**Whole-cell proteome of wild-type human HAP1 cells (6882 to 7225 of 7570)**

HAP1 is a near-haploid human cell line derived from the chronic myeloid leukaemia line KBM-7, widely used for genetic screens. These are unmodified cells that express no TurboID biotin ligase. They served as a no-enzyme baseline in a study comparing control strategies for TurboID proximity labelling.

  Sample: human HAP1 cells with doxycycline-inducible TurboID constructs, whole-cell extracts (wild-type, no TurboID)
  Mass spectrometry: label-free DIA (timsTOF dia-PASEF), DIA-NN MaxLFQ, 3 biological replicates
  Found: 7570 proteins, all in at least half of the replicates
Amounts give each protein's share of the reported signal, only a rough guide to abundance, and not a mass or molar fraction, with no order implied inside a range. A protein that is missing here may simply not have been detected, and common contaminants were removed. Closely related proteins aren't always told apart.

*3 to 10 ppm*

  ABAT
  ABHD6
  ACSF3
  ACTL8
  ADAM15
  ADCY9
  ADGRL1
  ADIPOR1
  AFF1
  AGPAT3
  ALG9
  ANKIB1
  ANKRD10
  ANKRD49
  ANO10
  APBA2
  APOBEC3C
  ARL13B
  ARL4C
  ATF2
  ATG4A
  ATP11A
  ATP8A1
  B3GALT6
  B4GALT5
  B4GALT7
  BACH1
  BARD1
  BAZ2B
  BCDIN3D
  BEND7
  BET1L
  BMPR2
  BNIP3
  BRWD1
  BTD
  BTG3
  BTN2A1
  BTRC
  C16orf87
  C1orf43
  C2CD2
  C5orf34
  CABLES1
  CACNB2
  CAMKK1
  CAMKMT
  CAMLG
  CCDC34
  CCDC82
  CCDC90B
  CCNF
  CCNG1
  CD44
  CDAN1
  CDR2L
  CEBPB
  CELSR1
  CENPT
  CEP120
  CEP20
  CHST7
  CHSY1
  CITED4
  CLEC16A
  CLN3
  CNTRL
  COA1
  COL18A1
  COL26A1
  COMTD1
  COX11
  CPAP
  CPE
  CRYL1
  CSNK1G2
  CYLD
  DACH2
  DAP
  DAPK1
  DBF4
  DCUN1D4
  DEF8
  DENND10
  DENND11
  DENND4B
  DENND5A
  DGKE
  DIRAS1
  DNAJC30
  DPY19L1
  DSC2
  DUSP22
  EDIL3
  EFNB2
  EFR3B
  EME1
  ENPP1
  EPHX2
  ETV3
  EXO1
  EXOG
  EYA4
  FAM111A
  FAM135A
  FAM210A
  FAM241A
  FAM83G
  FAM89B
  FANCA
  FANCB
  FANCE
  FBXO33
  FBXO45
  FCHSD2
  FMNL2
  FMNL3
  FNDC3B
  FRMD6
  FZR1
  GCH1
  GDE1
  GFOD1
  GGCX
  GK5
  GLUD2
  GNA12
  GPR180
  GPRIN1
  GREB1L
  GTF3C6
  HDAC4
  HMGXB4
  HSPBAP1
  IFT140
  IFT70A
  IGSF3
  INTS6L
  IRAK4
  IRF5
  ITPR1
  JUN
  KBTBD7
  KCTD18
  KDM8
  KIAA1586
  KLF16
  KLHL12
  KLHL5
  KLHL9
  L1RE1
  LANCL3
  LIMK1
  LMCD1
  LPCAT4
  LRATD2
  LRIG3
  LRRC8C
  MAFG
  MAML1
  MAN1A2
  MAOA
  MAP3K5
  MAP4K2
  MAPK11
  MAPK8IP3
  MARCHF6
  MARF1
  MAST3
  MBOAT2
  MCL1
  MCUB
  MCUR1
  MEGF8
  METAP1D
  MIER2
  MINDY1
  MINDY2
  MKRN1
  MMACHC
  MOB3B
  MON1B
  MPHOSPH9
  MPPED2
  MRM2
  MRPL52
  MRS2
  MSL3
  MSMO1
  MT-ND1
  MTSS2
  MYO5C
  NAB1
  NAGPA
  NEBL
  NELL2
  NEXN
  NKX2-4
  NOTCH3
  NPHP3
  NPHP4
  NR2C1
  NUDT18
  OAZ2
  OGDHL
  OMA1
  OTUB2
  OTUD3
  PARL
  PARP9
  PARS2
  PCGF1
  PCTP
  PEX10
  PEX16
  PGBD5
  PICK1
  PIPOX
  PITPNC1
  PITPNM1
  PLCD3
  PLD6
  PLEKHG2
  PLEKHG4B
  PNPLA2
  POM121
  PPM1D
  PPP1R12B
  PPP2R2B
  PPP2R3A
  PRADC1
  PRKX
  PRNP
  PTPRU
  PTRH1
  PUS10
  PYURF
  QPCTL
  RAB3IL1
  RAD54L
  RALGAPA2
  RASSF8
  RBL1
  RBM4B
  RCBTB1
  RESF1
  RFWD3
  RHOBTB3
  RILPL2
  RNF141
  RNF167
  RNF168
  RTL6
  RTN4RL2
  RUSF1
  RWDD2B
  RXRA
  SALL1
  SASH1
  SESN3
  SFMBT1
  SFN
  SGSH
  SHB
  SHQ1
  SLC20A2
  SLC25A29
  SLC30A6
  SLC30A9
  SLC44A1
  SLFN5
  SMAD9
  SMIM8
  SMUG1
  SNAPC2
  SNAPC5
  SNRK
  SPG7
  SPHK2
  SPPL2B
  SPRYD3
  SREK1IP1
  ST3GAL4
  STARD3
  STK17B
  STX2
  SULF2
  SUMF1
  SYN2
  TAF1C
  TAP1
  TBC1D20
  TCEANC2
  TECPR2
  TESC
  TFAP2A
  TFPT
  TGFB2
  TIMM17A
  TLCD3A
  TMEM128
  TMEM147
  TMEM160
  TMEM222
  TMEM237
  TMEM242
  TMEM259
  TMEM97
  TMPPE
  TMUB2
  TNFSF9
  TP73
  TRADD
  TRIM38
  TRMT2B
  TRMT44
  TRPM4
  TSPAN9
  TTC39A
  TTC9
  TUBD1
  TUFT1
  TUSC3
  UBOX5
  UBXN2A
  ULK1
  UMAD1
  VANGL2
  VMP1
  WDFY2
  WDR25
  WWP1
  ZBTB24
  ZCCHC7
  ZDHHC5
  ZDHHC7
  ZHX3
  ZNF22
  ZNF384
  ZNF48
  ZNF483
  ZNF589
  ZNF639
  ZNF654